Title: Rattus norvegicus Gbp6-ps2 (Guanylate binding protein 6, pseudogene 2)

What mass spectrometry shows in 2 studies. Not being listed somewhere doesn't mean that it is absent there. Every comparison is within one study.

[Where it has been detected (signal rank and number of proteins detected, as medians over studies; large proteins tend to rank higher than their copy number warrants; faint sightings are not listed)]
  skeletal muscle	#1500 of 3400 (1 study)
  heart	#2900 of 4600 (1 study)

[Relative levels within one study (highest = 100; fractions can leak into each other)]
  skeletal muscle 100, kidney 6

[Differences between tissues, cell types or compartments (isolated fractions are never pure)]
  Rattus norvegicus; leg muscle vs kidney: 18x higher (n=4)